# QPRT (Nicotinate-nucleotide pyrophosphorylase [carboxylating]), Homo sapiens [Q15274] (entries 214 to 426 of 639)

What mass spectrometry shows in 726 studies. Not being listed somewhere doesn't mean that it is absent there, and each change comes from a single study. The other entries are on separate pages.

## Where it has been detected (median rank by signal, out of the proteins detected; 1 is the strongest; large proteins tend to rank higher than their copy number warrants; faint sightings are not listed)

• Huh7 cells (Homo sapiens with Zika virus)	no. 1000 of 1800 (1 study)
• 786-O cells	no. 960 of 1600 (3 studies, 98 to 1000)
• T24 cells	no. 1900 of 6100 (2 studies, 290 to 3500)
• 293T cells	no. 2100 of 7600 (1 study)
• tumor	no. 1900 of 6200 (1 study)
• iPSC-derived neuronal cells	no. 2100 of 7600 (1 study)
• coronary artery smooth muscle cells	no. 1600 of 4000 (1 study)
• RERF-LC-KJ cells	no. 1400 of 3300 (1 study)
• tumor-associated macrophages	no. 1700 of 4700 (2 studies, 1600 to 1800)
• pericytes (Homo sapiens with Severe acute respiratory syndrome coronavirus 2)	no. 2000 of 6500 (1 study)
• adrenal gland	no. 2000 of 6300 (3 studies, 250 to 2100)
• MRC-5 cells	no. 1900 of 5900 (1 study)
• HFF-1 cells	no. 1600 of 4000 (3 studies, 1200 to 2100)
• EGI-1 cells	no. 1900 of 5800 (1 study)
• adipose tissue mast cells	no. 1400 of 3000 (1 study)
• colorectal adenoma	no. 2000 of 6300 (2 studies, 1600 to 2300)
• breast tumor	no. 2100 of 6700 (1 study)
• GSC456 glioblastoma stem cells	no. 2100 of 7000 (1 study)
• frontal cortex	no. 1600 of 3700 (4 studies, 790 to 2500)
• left ventricle	no. 2000 of 6200 (3 studies, 1100 to 3600)
• lung	no. 2200 of 7300 (4 studies, 1400 to 3100)
• colon organoids	no. 1500 of 3300 (3 studies, 1200 to 2400)
• pelvis	no. 1900 of 5400 (1 study)
• CA1 region of hippocampus	no. 1900 of 5300 (1 study)
• dermal fibroblasts	no. 2000 of 5900 (5 studies, 980 to 3500)
• H441 cells	no. 2300 of 7700 (2 studies, 1700 to 2900)
• A2780 cells	no. 2100 of 6100 (4 studies, 1200 to 2900)
• THP-1 cells (Homo sapiens with Mycobacterium marinum)	no. 1500 of 3100 (1 study)
• SK-N-BE(2)-C cells	no. 1800 of 4700 (1 study)
• esophagus	no. 1200 of 1900 (1 study)
• DKFZ-BT40 cells	no. 2000 of 5600 (1 study)
• Huh7 cells (Homo sapiens with Dengue virus)	no. 1200 of 1800 (1 study)
• Patu-T cells	no. 1400 of 2800 (1 study)
• meningioma	no. 1300 of 2100 (1 study)
• MDA-MB-415 cells	no. 1700 of 4000 (1 study)
• pancreas	no. 1800 of 4500 (3 studies, 1700 to 2600)
• neural stem cell spheroids	no. 1400 of 2600 (1 study)
• 293T cells (Homo sapiens with Severe acute respiratory syndrome coronavirus 2)	no. 2400 of 7600 (1 study)
• limbal epithelial stem cells	no. 1800 of 4100 (1 study)
• valve interstitial cells	no. 2400 of 7600 (1 study)
• skull bone marrow	no. 1800 of 4300 (1 study)
• white matter	no. 1700 of 3600 (3 studies, 1500 to 4200)
• K029A cells	no. 2300 of 6600 (1 study)
• foreskin fibroblasts	no. 2200 of 6000 (2 studies, 600 to 3700)
• myocardium	no. 2200 of 6000 (1 study)
• neural stem cells	no. 2600 of 8400 (2 studies, 1600 to 3600)
• RS4;11 cells	no. 2200 of 5800 (1 study)
• ovarian clear cell carcinoma cells	no. 2200 of 6100 (1 study)
• HFF-1 cells (Homo sapiens with Monkeypox virus)	no. 1600 of 3000 (1 study)
• Huh7 cells (Homo sapiens with Poliovirus)	no. 1200 of 1800 (1 study)
• pancreatic cancer cell lines	no. 1700 of 3500 (1 study)
• hepatic stellate cells	no. 2300 of 6400 (1 study)
• SK-N-BE(2) cells (Homo sapiens with Human alphaherpesvirus 3)	no. 2200 of 5600 (1 study)
• substantia nigra	no. 2000 of 4800 (3 studies, 1100 to 2200)
• 1411H cells	no. 1300 of 2100 (1 study)
• Kasumi-1 cells	no. 1900 of 4200 (3 studies, 780 to 3600)
• intestine	no. 1400 of 2200 (1 study)
• NCI-H1975 cells	no. 1600 of 3000 (1 study)
• MCF-7 cells	no. 2400 of 6400 (20 studies, middle half 1700 to 3300)
• HUVEC-CS cells	no. 2300 of 5900 (1 study)
• BE(2)-C cells	no. 2200 of 5400 (2 studies, 2000 to 2300)
• vertebra	no. 2200 of 5700 (1 study)
• circulating osteoprogenitor cells	no. 1600 of 2900 (1 study)
• MRC-5 cells (Homo sapiens with Simian adenovirus Y25 with Severe acute respiratory syndrome coronavirus 2)	no. 2300 of 5900 (1 study)
• heart	no. 1700 of 3500 (2 studies, 990 to 2500)
• lung adenocarcinoma cells	no. 2500 of 7100 (2 studies, 2000 to 3000)
• CHME3 cells	no. 1800 of 3800 (1 study)
• H4 neuroglioma cells	no. 1700 of 3500 (1 study)
• SK-N-SH cells (Homo sapiens with Severe acute respiratory syndrome coronavirus 2)	no. 2000 of 4600 (1 study)
• trophectoderm stem cells	no. 1600 of 3000 (1 study)
• KARPAS-45 cells	no. 1700 of 3400 (1 study)
• hippocampus	no. 1900 of 4200 (3 studies, 1000 to 2100)
• embryoid bodies	no. 2600 of 7200 (1 study)
• ME-1 cells	no. 2300 of 5800 (1 study)
• BT-20 cells	no. 2400 of 6000 (2 studies, 1300 to 3400)
• pancreatic tumor	no. 2800 of 8200 (2 studies, 2600 to 2900)
• perirhinal cortex	no. 2100 of 4900 (1 study)
• NCI-H1568 cells	no. 2600 of 7200 (1 study)
• OV81.2 cells	no. 2600 of 7200 (1 study)
• heart left ventricle	no. 2300 of 5600 (2 studies, 1900 to 2700)
• colon	no. 2100 of 4400 (5 studies, 650 to 2400)
• left ventricle myocardium	no. 1600 of 2700 (1 study)
• MM6 cells	no. 2400 of 5900 (1 study)
• HPB-ALL cells	no. 1800 of 3200 (1 study)
• GP2d cells	no. 2500 of 6200 (1 study)
• cerebral cortex	no. 2400 of 5500 (4 studies, 1800 to 2700)
• Mono-Mac-6 cells	no. 2500 of 6000 (1 study)
• WM-266-4 cells	no. 1600 of 2500 (1 study)
• SK-N-SH cells	no. 1900 of 3300 (1 study)
• 3D bone model	no. 1900 of 3300 (1 study)
• iPSC-derived cardioids	no. 2200 of 4600 (1 study)
• right atrial appendage	no. 2000 of 3900 (1 study)
• colon mucosa	no. 2000 of 3700 (4 studies, 1400 to 2600)
• SEM cells	no. 3000 of 8100 (1 study)
• HEK293T cells	no. 2500 of 5600 (24 studies, middle half 2000 to 3100)
• entorhinal cortex	no. 2300 of 4800 (1 study)
• prefrontal cortex	no. 2400 of 5100 (2 studies, 900 to 3900)
• pancreatic neuroendocrine neoplasm	no. 2800 of 7000 (1 study)
• AsPC-1 cells	no. 2500 of 5300 (2 studies, 1400 to 3500)
• meninges	no. 1900 of 3100 (1 study)
• BT-474 cells	no. 2600 of 5800 (4 studies, 1900 to 3500)
• metastatic pancreatic ductal adenocarcinoma tumor	no. 2900 of 7000 (1 study)
• MV4-11 cells	no. 3100 of 8100 (2 studies, 2500 to 3800)
• OV231 cells	no. 3000 of 7200 (1 study)
• SET-2 cells	no. 2700 of 5900 (1 study)
• T2 cells	no. 2400 of 4700 (1 study)
• A673 cells	no. 2800 of 6300 (1 study)
• peripheral blood leukocytes	no. 2300 of 4100 (1 study)
• Expi293F cells	no. 2100 of 3400 (1 study)
• temporal cortex	no. 2300 of 4300 (1 study)
• NBL-S cells	no. 2300 of 3900 (1 study)
• cerebellum	no. 2300 of 3800 (1 study)
• Ewing sarcoma xenograft tumors (Homo sapiens with Mus musculus)	no. 2800 of 5600 (1 study)
• gastric cancer cell lines	no. 3200 of 7500 (1 study)
• osteoblasts	no. 3200 of 7100 (1 study)
• KBM-7 cells	no. 3300 of 7500 (1 study)
• breast	no. 3100 of 6600 (2 studies, 2300 to 3900)
• acute myeloid leukemia cells	no. 2500 of 4300 (1 study)
• skeletal muscle myotubes	no. 2300 of 3400 (2 studies, 2200 to 2300)
• iPSC-derived endothelial cells	no. 3200 of 6700 (1 study)
• urinary bladder	no. 2600 of 4600 (1 study)
• HFFF-TERT fibroblasts (Homo sapiens with Human betaherpesvirus 5)	no. 3400 of 7800 (1 study)
• OVCAR-8 cells	no. 3100 of 6300 (2 studies, 2200 to 4000)
• HMy2.C1R cells	no. 3400 of 7700 (1 study)
• exocrine pancreas parenchyma	no. 3000 of 5900 (1 study)
• NIH:OVCAR-3 cells	no. 2800 of 4900 (1 study)
• middle temporal gyrus	no. 2200 of 3200 (1 study)
• placental villi (Homo sapiens with Zika virus)	no. 2200 of 3200 (1 study)
• paraganglioma	no. 2300 of 3500 (1 study)
• NCI-H929 cells	no. 3600 of 8500 (1 study)
• D283 Med cells	no. 3900 of 9600 (1 study)
• Jurkat cells	no. 3400 of 7100 (8 studies, middle half 3000 to 4100)
• NB4 cells	no. 2800 of 4900 (2 studies, 2600 to 2900)
• skull	no. 2800 of 5100 (1 study)
• granulosa cells	no. 3000 of 5700 (1 study)
• interventricular septum	no. 3000 of 5400 (1 study)
• BT-549 cells	no. 3400 of 7000 (3 studies, 2300 to 5100)
• A1847 cells	no. 2700 of 4400 (1 study)
• pancreatic stroma	no. 3000 of 5300 (1 study)
• HEL92.1.7 cells	no. 3100 of 5800 (1 study)
• mesangial cells	no. 3400 of 6800 (1 study)
• keratinocytes	no. 2900 of 4900 (1 study)
• AMO-1 cells	no. 3000 of 5300 (1 study)
• SW620 cells	no. 3600 of 7300 (2 studies, 3500 to 3600)
• leukemic stem/progenitor cells	no. 3700 of 7800 (1 study)
• MIA PaCa-2 cells	no. 3400 of 6500 (2 studies, 3100 to 3600)
• HEK293A cells	no. 2800 of 4400 (1 study)
• HFFF2 cells (Homo sapiens with Human betaherpesvirus 5)	no. 3500 of 6800 (1 study)
• MFM223 and MDA-MB-231 cells	no. 3500 of 6900 (1 study)
• HT-29 cells	no. 4100 of 9400 (2 studies, 2800 to 5400)
• osteosarcoma cells	no. 3600 of 7100 (1 study)
• Ishikawa cells	no. 3100 of 5400 (2 studies, 1900 to 4300)
• high-grade glioma	no. 2900 of 4600 (1 study)
• HEK293 cells	no. 3600 of 7100 (19 studies, middle half 2700 to 4100)
• astrocytes	no. 3200 of 5600 (1 study)
• lung tumor	no. 3000 of 4700 (3 studies, 2400 to 4000)
• iPSC-derived neural cells	no. 3900 of 8300 (1 study)
• OCI-AML2 cells	no. 3400 of 6100 (1 study)
• OCI-Ly1 cells	no. 3900 of 7900 (1 study)
• fibroblasts	no. 3600 of 6800 (1 study)
• cholangiocytes	no. 3800 of 7500 (1 study)
• MUTZ-3 cells	no. 2800 of 4200 (1 study)
• peripheral blood leukemia cells	no. 3400 of 5600 (2 studies, 3300 to 3500)
• astrocytes (Homo sapiens with Severe acute respiratory syndrome coronavirus 2)	no. 3400 of 5600 (1 study)
• MelJuSo cells	no. 3700 of 6700 (1 study)
• pancreatic islets	no. 3100 of 4700 (1 study)
• HAP1 cells	no. 3800 of 7000 (5 studies, 2100 to 5100)
• HCT-15 cells	no. 3400 of 5400 (1 study)
• PANC-1 cells	no. 4100 of 7800 (3 studies, 2400 to 5300)
• cultured cancer cells	no. 4200 of 8300 (1 study)
• HL-60 cells	no. 3500 of 5800 (2 studies, 3200 to 3800)
• TEX cells	no. 3800 of 6800 (1 study)
• skin tumor	no. 3700 of 6500 (1 study)
• pluripotent stem cells	no. 3500 of 5600 (1 study)
• MOLM-13 cells	no. 3800 of 6600 (2 studies, 1900 to 5800)
• SW480 cells	no. 4300 of 8200 (4 studies, 1400 to 5800)
• liver sinusoidal endothelial cells	no. 3900 of 6800 (1 study)
• MEL202 R625G-DEG cells	no. 4200 of 7900 (1 study)
• brain	no. 3400 of 5100 (3 studies, 1700 to 3700)
• astrocytes (Homo sapiens with Human immunodeficiency virus 1 with Severe acute respiratory syndrome coronavirus 2)	no. 3600 of 5600 (1 study)
• A549-ACE2 cells (Homo sapiens with Severe acute respiratory syndrome coronavirus 2)	no. 3800 of 6300 (1 study)
• colon goblet cells	no. 3900 of 6800 (1 study)
• A549-ACE2 cells	no. 3800 of 6300 (1 study)
• WM239A cells	no. 4100 of 7200 (1 study)
• U-87 MG cells	no. 3600 of 5200 (2 studies, 2100 to 5100)
• bone marrow mesenchymal stem cells	no. 4200 of 7100 (1 study)
• NALM-6 cells	no. 4500 of 8100 (1 study)
• LP-1 cells	no. 4600 of 8100 (1 study)
• MDA-MB-231-LM2 cells	no. 3800 of 5600 (1 study)
• MOLT-4 cells	no. 4000 of 6100 (1 study)
• RC-K8 cells	no. 4600 of 7800 (1 study)
• MCF7 and T47D cells	no. 4600 of 7400 (1 study)
• SKM-1 cells	no. 4200 of 6000 (1 study)
• exocrine pancreas	no. 4400 of 6700 (1 study)
• synovial membrane	no. 4500 of 7000 (1 study)
• medulloblastoma	no. 5000 of 8200 (1 study)
• transplanted colon organoids	no. 4500 of 6700 (1 study)
• medulloblastoma tumor	no. 5000 of 8300 (1 study)
• giant cell tumor of bone cells	no. 4700 of 7000 (1 study)
• fibroblasts (Homo sapiens with Human betaherpesvirus 5)	no. 4700 of 6900 (1 study)
• T-REx-293 cells	no. 5400 of 8900 (1 study)
• HFFF-TERT fibroblasts (Homo sapiens with human cytomegalovirus)	no. 4900 of 7300 (1 study)
• mobilized peripheral blood CD34+ cells	no. 5600 of 8300 (1 study)
• head and neck squamous cell carcinoma tumor	no. 6100 of 9200 (1 study)
• 1321N1 cells	no. 7100 of 11000 (1 study)

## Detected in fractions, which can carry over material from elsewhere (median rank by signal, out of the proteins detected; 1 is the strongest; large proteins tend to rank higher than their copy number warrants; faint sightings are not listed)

• Caco-2 cells, culture medium	no. 120 of 2100 (2 studies, 91 to 140)
• kidney organoids, cellular fraction	no. 350 of 4100 (1 study)
• LS1034 cells, culture medium	no. 420 of 5700 (1 study)
• primary hepatocytes, culture medium	no. 170 of 870 (1 study)
• liver, mitochondria	no. 130 of 480 (1 study)
• spinal microtissues, culture medium	no. 200 of 830 (1 study)
• JEG-3 cells, extracellular vesicles	no. 290 of 1600 (1 study)
• liver, S9 fraction	no. 210 of 850 (1 study)